## Glycine max GSA1 Glutamate-1-semialdehyde 2,1-aminomutase, chloroplastic [P45621]

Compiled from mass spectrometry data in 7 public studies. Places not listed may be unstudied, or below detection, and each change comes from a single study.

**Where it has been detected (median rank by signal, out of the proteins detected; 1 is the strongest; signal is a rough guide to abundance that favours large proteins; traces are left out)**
• leaf  rank 290 of 1800 (3 studies, 160 to 310)
• leaf (Glycine max with Tetranychus urticae)  rank 290 of 840 (1 study)
• root  rank 1500 of 5500 (1 study)
• seed  rank 1200 of 3500 (1 study)
• alternative protein food  rank 2600 of 4300 (1 study)

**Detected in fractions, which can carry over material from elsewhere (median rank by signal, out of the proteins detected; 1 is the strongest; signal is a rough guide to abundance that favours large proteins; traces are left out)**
• root nodule, mitochondria  rank 240 of 2600 (1 study)

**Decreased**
• leaves of soybean plants (Glycine max); Tetranychus urticae infestation (21 days) vs not infested: 2.3-fold (n=3)